## UDP-arabinose 4-epimerase 1 (MUR4) in Arabidopsis thaliana

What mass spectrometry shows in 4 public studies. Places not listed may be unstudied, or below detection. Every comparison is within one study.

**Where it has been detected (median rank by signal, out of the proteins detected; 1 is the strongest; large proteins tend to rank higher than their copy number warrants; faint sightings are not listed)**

- seed; #5200 of 7800 (1 study)
- whole plant; #5700 of 8200 (2 studies, 4300 to 7100)

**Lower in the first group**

- seeds of Arabidopsis thaliana accession Cvi-0; imbibed (48 h) vs after-ripened seeds, monosomal fraction: quantified only in Cvi AR mono (n=3)
- Arabidopsis thaliana plants; nitrogen starvation vs control with nitrogen, in atg8 nine-gene mutant: 2.1x (n=4)